Danio rerio fam20b Glycosaminoglycan xylosylkinase

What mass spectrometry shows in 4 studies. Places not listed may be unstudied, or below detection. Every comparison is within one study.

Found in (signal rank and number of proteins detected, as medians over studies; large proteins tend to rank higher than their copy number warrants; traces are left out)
larval trunk; #4000 of 6800 (1 study)
liver; #3600 of 5200 (1 study)
embryo; #5000 of 7700 (1 study)

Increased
zebrafish PAC2 embryonic cell line cultured cells | day 28 (late stationary phase) vs day 4 (early exponential phase) | 2.1× (n=3)
zebrafish PAC2 embryonic cell line cultured cells | day 18 (early stationary phase) vs day 7 (mid-exponential phase) | 1.6× (n=3)